# Calnexin homolog 1 (CNX1), Arabidopsis thaliana

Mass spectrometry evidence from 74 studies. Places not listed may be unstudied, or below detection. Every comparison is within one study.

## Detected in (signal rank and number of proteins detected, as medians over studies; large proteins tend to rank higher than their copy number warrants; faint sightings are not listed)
* cell suspension culture [#85 of 4800 (1 study)]
* mature pollen [#95 of 3700 (1 study)]
* dry seed [#97 of 2800 (1 study)]
* leaf epidermis [#230 of 3700 (1 study)]
* root [#290 of 5700 (6 studies, 140 to 460)]
* leaf trichomes [#130 of 940 (1 study)]
* cultured cells [#260 of 3500 (3 studies, 83 to 840)]
* leaf epidermis (Arabidopsis thaliana with Fusarium graminearum) [#310 of 3600 (1 study)]
* embryo [#260 of 1900 (1 study)]
* seed [#250 of 1400 (3 studies, 230 to 900)]
* seedling [#460 of 3800 (20 studies, middle half 240 to 710)]
* shoot [#560 of 4400 (5 studies, 260 to 850)]
* leaf [#480 of 2600 (14 studies, middle half 360 to 590)]
* whole plant [#760 of 4600 (5 studies, 150 to 4600)]
* rosette [#700 of 3100 (4 studies, 560 to 1600)]
* seedling (Arabidopsis thaliana with Actinacidiphila bryophytorum) [#750 of 2400 (1 study)]
* seedling (Arabidopsis thaliana with Actinacidiphila cocklensis) [#780 of 2400 (1 study)]

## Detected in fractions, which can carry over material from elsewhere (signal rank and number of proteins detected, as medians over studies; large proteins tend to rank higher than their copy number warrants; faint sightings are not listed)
* hypocotyl, membranes [#20 of 910 (1 study)]
* seed, polysomes [#96 of 5300 (1 study)]
* inflorescence, nuclei-enriched extract [#130 of 3200 (1 study)]
* seed, monosomes [#220 of 6300 (1 study)]
* chloroplasts [#180 of 3700 (1 study)]
* leaf, membranes [#140 of 2000 (2 studies, 110 to 170)]
* leaf, Golgi apparatus [#94 of 730 (1 study)]
* pollen, mitochondria [#140 of 880 (1 study)]
* root, plasma membrane [#410 of 4800 (1 study)]
* leaf, thylakoid membranes [#320 of 2000 (1 study)]
* shoot, thylakoids [#500 of 2600 (1 study)]
* cell suspension culture, soluble fraction [#1000 of 6000 (1 study)]

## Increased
* amiNAA10 knockdown vs wild type — leaves of Arabidopsis thaliana — 1.8-fold (n=3)
* Cvi-0 vs Col-0, imbibed seeds, monosomal fraction — seeds of Arabidopsis thaliana accession Cvi-0 vs seeds of Arabidopsis thaliana accession Col-0 — 2.9-fold (n=3)
* rof1 rof2 double mutant vs wild type, both at 22 °C — rof1 rof2 double mutant Arabidopsis thaliana seedlings vs wild-type Arabidopsis thaliana seedlings — 1.5-fold (n=3)
* var1-1 mutant vs wild type, under cold stress at 12 °C — whole Arabidopsis thaliana plants — 1.6-fold (n=3)

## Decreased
* 72 h vs 48 h after imbibition — seeds of Arabidopsis thaliana Col-0 — 6.2-fold (n=3)
* imbibed (48 h) vs after-ripened seeds, monosomal fraction — seeds of Arabidopsis thaliana accession Col-0 — 3.1-fold (n=3)
* carbon starvation vs control with carbon — Arabidopsis thaliana Col-0 plants — 1.5-fold (n=4)

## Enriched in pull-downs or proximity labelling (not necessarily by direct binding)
* SWP73B-YFP pull-down vs YFP-only control — anti-GFP pull-downs from three-week-old Arabidopsis thaliana plants — 5.6-fold (n=6)

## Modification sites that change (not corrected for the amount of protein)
* K514 ubiquitination (K-ε-GG) (P29402): dexamethasone (10 µM, 6 h, VND7 induction) vs mock, in VND7-VP16-GR line — 10-day-old Arabidopsis thaliana seedlings — 2.9-fold higher (n=4)